**Annotated metabolites in liver of saline-treated control mice**

Livers were taken from control mice given saline in a study of the antidiabetic drug metformin, with tissue collected seven days after treatment. Small molecules were extracted with solvent and profiled by untargeted liquid chromatography–mass spectrometry in positive ion mode. Only features matched to named compounds are ranked here.

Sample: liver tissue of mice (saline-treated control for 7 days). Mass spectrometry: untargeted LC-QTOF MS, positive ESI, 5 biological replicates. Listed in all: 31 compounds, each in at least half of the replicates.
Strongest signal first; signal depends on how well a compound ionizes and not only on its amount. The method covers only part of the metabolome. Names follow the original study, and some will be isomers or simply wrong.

* LPC 22:6
* Creatine
* LPC 20:4
* PE 34:2
* TG 52:4
* Hypoxanthine
* Phenylalanine
* TG 56:7
* LPE 20:4
* LPC 16:1
* TG 54:6
* LPC 20:3
* LPE 22:6
* CAR 3:0
* Glutamic acid
* Anthranilic acid
* Tryptophan
* Methionine
* LPC 22:5
* TG 58:8
* SM 42:2;O2
* TG 50:3
* Lysine
* N6,N6,N6-Trimethyllysine
* SM 42:3;O2
* TG 50:2
* CAR 4:0
* gamma-Butyrobetaine
* PE 38:6
* SM 34:2;O2
* SM 36:1;O2

Lysophosphatidylcholines carrying polyunsaturated chains (22:6, 20:4) and creatine lead the list, followed by a phosphatidylethanolamine and several triacylglycerols. The ranking is by peak height, which reflects ionization efficiency as well as abundance.